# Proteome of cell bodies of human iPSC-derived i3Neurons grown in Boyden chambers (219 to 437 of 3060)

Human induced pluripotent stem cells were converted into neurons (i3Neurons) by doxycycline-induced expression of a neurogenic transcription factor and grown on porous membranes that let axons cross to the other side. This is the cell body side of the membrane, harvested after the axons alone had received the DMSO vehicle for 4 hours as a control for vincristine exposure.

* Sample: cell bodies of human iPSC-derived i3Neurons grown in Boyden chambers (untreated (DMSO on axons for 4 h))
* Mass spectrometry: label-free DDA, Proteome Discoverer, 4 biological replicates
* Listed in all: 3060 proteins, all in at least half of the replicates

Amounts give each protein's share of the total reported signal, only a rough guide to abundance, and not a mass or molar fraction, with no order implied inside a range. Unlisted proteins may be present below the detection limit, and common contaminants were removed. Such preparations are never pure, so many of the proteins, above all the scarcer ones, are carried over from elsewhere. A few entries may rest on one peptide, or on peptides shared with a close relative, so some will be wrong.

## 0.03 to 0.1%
Alanine--tRNA ligase, cytoplasmic (AARS1): annotated in: cytoplasm and nucleus; Alpha-actinin-4 (ACTN4): annotated in: nucleus and cytoplasm; Actin-related protein 3 (ACTR3): annotated in: cytoplasm and cytoskeleton; Alpha-adducin (ADD1): annotated in: cytoplasm and cytoskeleton; Beta-adducin (ADD2): annotated in: cytoplasm and cytoskeleton; Adenosylhomocysteinase (AHCY): annotated in: cytoplasm and melanosome; Apoptosis-inducing factor 1, mitochondrial (AIFM1): annotated in: mitochondrion and cytoplasm; Aldo-keto reductase family 1 member B1 (AKR1B1): annotated in: cytoplasm; Succinate-semialdehyde dehydrogenase, mitochondrial (ALDH5A1): annotated in: mitochondrion; Acidic leucine-rich nuclear phosphoprotein 32 family member A (ANP32A): annotated in: nucleus and cytoplasm; AP-2 complex subunit alpha-2 (AP2A2): annotated in: cell membrane and membrane; AP-2 complex subunit beta (AP2B1): annotated in: cell membrane and membrane; AP-2 complex subunit mu (AP2M1): annotated in: cell membrane and membrane; DNA repair nuclease/redox regulator APEX1 (APEX1): annotated in: nucleus and nucleolus; Actin-related protein 2/3 complex subunit 1A (ARPC1A): annotated in: cytoplasm and cytoskeleton; Actin-related protein 2/3 complex subunit 2 (ARPC2): annotated in: cytoplasm and cytoskeleton; Sodium/potassium-transporting ATPase subunit alpha-1 (ATP1A1): annotated in: cell membrane and basolateral cell membrane; Sarcoplasmic/endoplasmic reticulum calcium ATPase 2 (ATP2A2): annotated in: endoplasmic reticulum and sarcoplasmic reticulum membrane; ATP synthase peripheral stalk subunit d, mitochondrial (ATP5PD): annotated in: mitochondrion; V-type proton ATPase 116 kDa subunit a 1 (ATP6V0A1): annotated in: cytoplasmic vesicle and clathrin-coated vesicle membrane; V-type proton ATPase subunit B, brain isoform (ATP6V1B2): annotated in: apical cell membrane and melanosome; V-type proton ATPase subunit E 1 (ATP6V1E1): annotated in: apical cell membrane and cytoplasmic vesicle; Bleomycin hydrolase (BLMH): annotated in: cytoplasm and cytoplasmic granule; Adenylyl cyclase-associated protein 1 (CAP1): annotated in: cell membrane; Calpain-2 catalytic subunit (CAPN2): annotated in: cytoplasm and cell membrane; F-actin-capping protein subunit beta (CAPZB): annotated in: cytoplasm and cytoskeleton; Cell cycle and apoptosis regulator protein 2 (CCAR2): annotated in: nucleus and cytoplasm; Cytosolic non-specific dipeptidase (CNDP2): annotated in: cytoplasm; Coatomer subunit alpha (COPA): annotated in: cytoplasm and Golgi; Coatomer subunit beta' (COPB2): annotated in: cytoplasm and cytosol.
Coronin-1C (CORO1C): annotated in: cell membrane and cell projection; Cytochrome c oxidase subunit 4 isoform 1, mitochondrial (COX4I1): annotated in: mitochondrion; Carboxypeptidase E (CPE): annotated in: cytoplasmic vesicle and secretory vesicle; Exportin-2 (CSE1L): annotated in: cytoplasm and nucleus; Catenin alpha-2 (CTNNA2): annotated in: cell membrane and cytoplasm; NADH-cytochrome b5 reductase 3 (CYB5R3): annotated in: endoplasmic reticulum and mitochondrion; Aspartate--tRNA ligase, cytoplasmic (DARS1): annotated in: cytoplasm and cytosol; Serine/threonine-protein kinase DCLK1 (DCLK1); Dynactin subunit 1 (DCTN1): annotated in: cytoplasm and cytoskeleton; Dynactin subunit 2 (DCTN2): annotated in: cytoplasm and cytoskeleton; Putative hydrolase DDAH2 (DDAH2): annotated in: cytoplasm and mitochondrion; ATP-dependent RNA helicase DDX1 (DDX1): annotated in: nucleus and cytoplasm; Spliceosome RNA helicase DDX39B (DDX39B): annotated in: nucleus and cytoplasm; ATP-dependent RNA helicase DDX3X (DDX3X): annotated in: cell membrane and nucleus; Probable ATP-dependent RNA helicase DDX5 (DDX5): annotated in: nucleus and nucleolus; ATP-dependent RNA helicase DHX15 (DHX15): annotated in: nucleus and nucleolus; Dihydrolipoyllysine-residue acetyltransferase component of pyruvate dehydrogenase complex, mitochondrial (DLAT): annotated in: mitochondrion; Dihydrolipoyl dehydrogenase, mitochondrial (DLD): annotated in: mitochondrion and nucleus; Dihydrolipoyllysine-residue succinyltransferase component of 2-oxoglutarate dehydrogenase complex, mitochondrial (DLST): annotated in: mitochondrion and nucleus; Dynamin-1-like protein (DNM1L): annotated in: cytoplasm and cytosol; Dipeptidyl peptidase 3 (DPP3): annotated in: cytoplasm and cytosol; Cytoplasmic dynein 1 intermediate chain 2 (DYNC1I2): annotated in: cytoplasm and cytoskeleton; Enoyl-CoA hydratase, mitochondrial (ECHS1): annotated in: mitochondrion; 116 kDa U5 small nuclear ribonucleoprotein component (EFTUD2): annotated in: nucleus; Eukaryotic translation initiation factor 3 subunit A (EIF3A): annotated in: cytoplasm; Eukaryotic initiation factor 4A-I (EIF4A1): annotated in: cytoplasm and perinuclear region; Eukaryotic initiation factor 4A-II (EIF4A2); Eukaryotic initiation factor 4A-III (EIF4A3): annotated in: nucleus and cytoplasm; ELAV-like protein 2 (ELAVL2); Band 4.1-like protein 3 (EPB41L3): annotated in: cytoplasm and cytoskeleton.
Bifunctional glutamate/proline--tRNA ligase (EPRS1): annotated in: cytoplasm and cytosol; Endoplasmic reticulum resident protein 29 (ERP29): annotated in: endoplasmic reticulum and melanosome; Phenylalanine--tRNA ligase beta subunit (FARSB): annotated in: cytoplasm; Squalene synthase (FDFT1): annotated in: endoplasmic reticulum; Peptidyl-prolyl cis-trans isomerase FKBP4 (FKBP4): annotated in: cytoplasm and cytosol; Far upstream element-binding protein 1 (FUBP1): annotated in: nucleus; RNA-binding protein FUS (FUS): annotated in: nucleus; Lysosomal alpha-glucosidase (GAA): annotated in: lysosome; Ganglioside-induced differentiation-associated protein 1 (GDAP1): annotated in: mitochondrion and cytoplasm; Guanine nucleotide-binding protein G(i) subunit alpha-1 (GNAI1): annotated in: nucleus and cytoplasm; Guanine nucleotide-binding protein G(I)/G(S)/G(T) subunit beta-1 (GNB1); Aspartate aminotransferase, cytoplasmic (GOT1): annotated in: cytoplasm; Histone H1.10 (H1-10): annotated in: nucleus and chromosome; Histone H2A type 2-A (H2AC18): annotated in: nucleus and chromosome; Histone H2A.V (H2AZ2): annotated in: nucleus and chromosome; Putative histone H2B type 2-C (H2BC20P): annotated in: nucleus and chromosome; Very-long-chain (3R)-3-hydroxyacyl-CoA dehydratase 3 (HACD3): annotated in: endoplasmic reticulum; Trifunctional enzyme subunit alpha, mitochondrial (HADHA): annotated in: mitochondrion; Trifunctional enzyme subunit beta, mitochondrial (HADHB): annotated in: mitochondrion and endoplasmic reticulum; High mobility group protein B1 (HMGB1): annotated in: nucleus and chromosome; Heterogeneous nuclear ribonucleoprotein A0 (HNRNPA0): annotated in: nucleus; Heterogeneous nuclear ribonucleoprotein D-like (HNRNPDL): annotated in: nucleus and cytoplasm; Heterogeneous nuclear ribonucleoprotein H3 (HNRNPH3): annotated in: nucleus; Heterogeneous nuclear ribonucleoprotein R (HNRNPR): annotated in: nucleus and microsome; 3-hydroxyacyl-CoA dehydrogenase type-2 (HSD17B10): annotated in: mitochondrion; Very-long-chain 3-oxoacyl-CoA reductase (HSD17B12): annotated in: endoplasmic reticulum; Inactive hydroxysteroid dehydrogenase-like protein 1 (HSDL1): annotated in: mitochondrion; 10 kDa heat shock protein, mitochondrial (HSPE1): annotated in: mitochondrion; Isoleucine--tRNA ligase, cytoplasmic (IARS1): annotated in: cytoplasm and cytosol; Insulin-like growth factor 2 mRNA-binding protein 2 (IGF2BP2): annotated in: nucleus and cytoplasm.
Immunity-related GTPase family Q protein (IRGQ): annotated in: lysosome and cytoplasmic vesicle; Lysine--tRNA ligase (KARS1): annotated in: cytoplasm and cytosol; KH domain-containing, RNA-binding, signal transduction-associated protein 1 (KHDRBS1): annotated in: nucleus and cytoplasm; Far upstream element-binding protein 2 (KHSRP): annotated in: nucleus and cytoplasm; Kinesin light chain 1 (KLC1): annotated in: cell projection and growth cone; Lysosome-associated membrane glycoprotein 1 (LAMP1): annotated in: lysosome and endosome membrane; Leucine--tRNA ligase, cytoplasmic (LARS1): annotated in: cytoplasm; Lamin-B2 (LMNB2): annotated in: nucleus; Microtubule-associated protein 1 light chain 3 beta (MAP1LC3B): annotated in: cytoplasmic vesicle and autophagosome membrane; Microtubule-associated protein 4 (MAP4): annotated in: cytoplasm and cytoskeleton; Microtubule-associated protein RP/EB family member 1 (MAPRE1): annotated in: cytoplasm and cytoskeleton; Microtubule-associated protein tau (MAPT): annotated in: cytoplasm and cytosol; Myristoylated alanine-rich C-kinase substrate (MARCKS): annotated in: cell membrane and cytoplasm; Cytochrome c oxidase subunit 2 (MT-CO2): annotated in: mitochondrion; Mitochondrial carrier homolog 2 (MTCH2): annotated in: mitochondrion; Myelin expression factor 2 (MYEF2): annotated in: nucleus; Myosin-9 (MYH9): annotated in: cytoplasm and cytoskeleton; Nucleosome assembly protein 1-like 4 (NAP1L4): annotated in: nucleus and cytoplasm; Beta-soluble NSF attachment protein (NAPB): annotated in: membrane; Nck-associated protein 1 (NCKAP1): annotated in: cell membrane and cell projection; NADH dehydrogenase [ubiquinone] iron-sulfur protein 2, mitochondrial (NDUFS2): annotated in: mitochondrion; Protein NipSnap homolog 1 (NIPSNAP1): annotated in: mitochondrion; Nucleoside diphosphate kinase A (NME1): annotated in: cytoplasm and nucleus; Vesicle-fusing ATPase (NSF): annotated in: cytoplasm; 2-oxoglutarate dehydrogenase complex component E1 (OGDH): annotated in: mitochondrion and nucleus; Obg-like ATPase 1 (OLA1): annotated in: cytoplasm and nucleus; Dynamin-like GTPase OPA1, mitochondrial (OPA1): annotated in: mitochondrion; Proliferation-associated protein 2G4 (PA2G4): annotated in: cytoplasm and nucleus; Polyadenylate-binding protein 1 (PABPC1): annotated in: cytoplasm and stress granule; Parkinson disease protein 7 (PARK7): annotated in: cell membrane and cytoplasm.
Poly(rC)-binding protein 1 (PCBP1): annotated in: nucleus and cytoplasm; Protein-L-isoaspartate(D-aspartate) O-methyltransferase (PCMT1): annotated in: cytoplasm and cytosol; Prenylcysteine oxidase 1 (PCYOX1): annotated in: lysosome; Pyruvate dehydrogenase E1 component subunit alpha, somatic form, mitochondrial (PDHA1): annotated in: mitochondrion; Protein disulfide-isomerase A6 (PDIA6): annotated in: endoplasmic reticulum and cell membrane; Phosphatidylethanolamine-binding protein 1 (PEBP1): annotated in: cytoplasm; ATP-dependent 6-phosphofructokinase, muscle type (PFKM): annotated in: cytoplasm; Profilin-2 (PFN2): annotated in: cytoplasm and cytoskeleton; Membrane-associated progesterone receptor component 1 (PGRMC1): annotated in: microsome membrane and smooth endoplasmic reticulum membrane; Phosphatidylinositol 4-kinase alpha (PI4KA): annotated in: cytoplasm and cell membrane; Serine/threonine-protein phosphatase 2A catalytic subunit alpha isoform (PPP2CA): annotated in: cytoplasm and nucleus; Prolyl endopeptidase (PREP): annotated in: cytoplasm; Glucosidase 2 subunit beta (PRKCSH): annotated in: endoplasmic reticulum; Protein arginine N-methyltransferase 1 (PRMT1): annotated in: nucleus and nucleoplasm; Prosaposin (PSAP): annotated in: lysosome and secreted; Proteasome subunit alpha type-1 (PSMA1): annotated in: cytoplasm and nucleus; Proteasome subunit alpha type-3 (PSMA3): annotated in: cytoplasm and nucleus; Proteasome subunit alpha type-6 (PSMA6): annotated in: cytoplasm and nucleus; Proteasome subunit alpha type-7 (PSMA7): annotated in: cytoplasm and nucleus; Proteasome subunit beta type-1 (PSMB1): annotated in: cytoplasm and nucleus; Proteasome subunit beta type-5 (PSMB5): annotated in: cytoplasm and nucleus; 26S proteasome regulatory subunit 7 (PSMC2): annotated in: cytoplasm; 26S proteasome regulatory subunit 6B (PSMC4): annotated in: cytoplasm and nucleus; 26S proteasome non-ATPase regulatory subunit 1 (PSMD1); 26S proteasome non-ATPase regulatory subunit 11 (PSMD11): annotated in: nucleus and cytoplasm; 26S proteasome non-ATPase regulatory subunit 12 (PSMD12); 26S proteasome non-ATPase regulatory subunit 13 (PSMD13); 26S proteasome non-ATPase regulatory subunit 6 (PSMD6); Polypyrimidine tract-binding protein 1 (PTBP1): annotated in: nucleus; Parathymosin (PTMS).
Glycogen phosphorylase, brain form (PYGB); Nicotinate-nucleotide pyrophosphorylase [carboxylating] (QPRT); Ras-related protein Rab-11B (RAB11B): annotated in: recycling endosome membrane and cytoplasmic vesicle; Ras-related protein Rab-14 (RAB14): annotated in: recycling endosome and early endosome membrane; Ras-related protein Rab-7a (RAB7A): annotated in: cytoplasmic vesicle and phagosome membrane; Small ribosomal subunit protein RACK1 (RACK1): annotated in: cell membrane and cytoplasm; Rap1 GTPase-GDP dissociation stimulator 1 (RAP1GDS1): annotated in: cytoplasm and cytosol; Arginine--tRNA ligase, cytoplasmic (RARS1): annotated in: cytoplasm and cytosol; Large ribosomal subunit protein uL5 (RPL11): annotated in: nucleus and nucleolus; Large ribosomal subunit protein uL11 (RPL12): annotated in: cytoplasm; Large ribosomal subunit protein eL13 (RPL13): annotated in: cytoplasm; Large ribosomal subunit protein uL13 (RPL13A): annotated in: cytoplasm; Large ribosomal subunit protein eL14 (RPL14): annotated in: cytoplasm; Large ribosomal subunit protein eL15 (RPL15): annotated in: cytoplasm; Large ribosomal subunit protein eL18 (RPL18): annotated in: cytoplasm and cytosol; Large ribosomal subunit protein uL23 (RPL23A): annotated in: cytoplasm and nucleus; Large ribosomal subunit protein eL27 (RPL27): annotated in: cytoplasm and cytosol; Large ribosomal subunit protein eL28 (RPL28): annotated in: cytoplasm; Large ribosomal subunit protein uL18 (RPL5): annotated in: cytoplasm and nucleus; Large ribosomal subunit protein eL8 (RPL7A): annotated in: cytoplasm; Large ribosomal subunit protein uL2 (RPL8): annotated in: cytoplasm; Large ribosomal subunit protein P2 (RPLP2); Dolichyl-diphosphooligosaccharide--protein glycosyltransferase subunit 2 (RPN2): annotated in: endoplasmic reticulum; Small ribosomal subunit protein uS15 (RPS13): annotated in: cytoplasm and nucleus; Small ribosomal subunit protein uS11 (RPS14): annotated in: cytoplasm and nucleus; Small ribosomal subunit protein uS8 (RPS15A): annotated in: cytoplasm and nucleus; Small ribosomal subunit protein uS9 (RPS16): annotated in: cytoplasm and nucleus; Small ribosomal subunit protein uS13 (RPS18): annotated in: cytoplasm; Small ribosomal subunit protein uS5 (RPS2): annotated in: cytoplasm and nucleus; Small ribosomal subunit protein eS1 (RPS3A): annotated in: cytoplasm and nucleus.
Small ribosomal subunit protein eS7 (RPS7): annotated in: cytoplasm and cytoskeleton; Small ribosomal subunit protein eS8 (RPS8): annotated in: cytoplasm and membrane; RNA-splicing ligase RtcB homolog (RTCB): annotated in: nucleus and cytoplasm; RuvB-like 1 (RUVBL1): annotated in: nucleus and nucleoplasm; RuvB-like 2 (RUVBL2): annotated in: nucleus and nucleoplasm; Serine--tRNA ligase, cytoplasmic (SARS1): annotated in: cytoplasm and nucleus; Lysosome membrane protein 2 (SCARB2): annotated in: lysosome; Neuronal-specific septin-3 (SEPTIN3): annotated in: cytoplasm and cytoskeleton; Serpin B9 (SERPINB9): annotated in: cytoplasm; Serpin H1 (SERPINH1): annotated in: endoplasmic reticulum; Protein SET (SET): annotated in: cytoplasm and cytosol; Splicing factor 3B subunit 1 (SF3B1): annotated in: nucleus; Sideroflexin-1 (SFXN1): annotated in: mitochondrion; Sideroflexin-3 (SFXN3): annotated in: mitochondrion; Serine hydroxymethyltransferase, mitochondrial (SHMT2): annotated in: mitochondrion and cytoplasm; Tricarboxylate transport protein, mitochondrial (SLC25A1): annotated in: mitochondrion; Electrogenic aspartate/glutamate antiporter SLC25A13, mitochondrial (SLC25A13): annotated in: mitochondrion; ADP/ATP translocase 1 (SLC25A4): annotated in: mitochondrion and membrane; ADP/ATP translocase 2 (SLC25A5): annotated in: mitochondrion and membrane; Staphylococcal nuclease domain-containing protein 1 (SND1): annotated in: cytoplasm and nucleus; U5 small nuclear ribonucleoprotein 200 kDa helicase (SNRNP200): annotated in: nucleus; Serine/arginine-rich splicing factor 1 (SRSF1): annotated in: cytoplasm and nucleus; Lupus La protein (SSB): annotated in: nucleus; Hsc70-interacting protein (ST13): annotated in: cytoplasm; Synaptic vesicle glycoprotein 2A (SV2A): annotated in: presynapse and cytoplasmic vesicle; Heterogeneous nuclear ribonucleoprotein Q (SYNCRIP): annotated in: cytoplasm and microsome; Transaldolase (TALDO1): annotated in: nucleus and cytoplasm; Threonine--tRNA ligase 1, cytoplasmic (TARS1): annotated in: cytoplasm; Tubulin-folding cofactor B (TBCB): annotated in: cytoplasm and cytoskeleton; Transmembrane emp24 domain-containing protein 10 (TMED10): annotated in: endoplasmic reticulum and Golgi.
Mitochondrial import receptor subunit TOM70 (TOMM70): annotated in: mitochondrion; DNA topoisomerase 1 (TOP1): annotated in: nucleus and nucleolus; Heat shock protein 75 kDa, mitochondrial (TRAP1): annotated in: mitochondrion; Thioredoxin (TXN): annotated in: nucleus and cytoplasm; Cytochrome b-c1 complex subunit 2, mitochondrial (UQCRC2): annotated in: mitochondrion; Ubiquitin carboxyl-terminal hydrolase 5 (USP5): annotated in: cytoplasm and stress granule; Synaptic vesicle membrane protein VAT-1 homolog-like (VAT1L); Exportin-1 (XPO1): annotated in: cytoplasm and nucleus; Y-box-binding protein 1 (YBX1): annotated in: cytoplasm and nucleus.